CTHT_0066730 – Glutamine-dependent NAD(+) synthetase in Chaetomium thermophilum

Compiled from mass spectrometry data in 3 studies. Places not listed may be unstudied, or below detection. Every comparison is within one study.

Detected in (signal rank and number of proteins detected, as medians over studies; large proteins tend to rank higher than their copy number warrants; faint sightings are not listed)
* cultured cells  no. 2100 of 5000 (1 study)
* mycelium  no. 2000 of 3700 (1 study)

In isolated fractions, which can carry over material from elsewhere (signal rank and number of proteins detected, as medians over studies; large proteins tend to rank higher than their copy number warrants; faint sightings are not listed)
* cultured cells, high-molecular-weight SEC fractions  no. 410 of 3000 (1 study)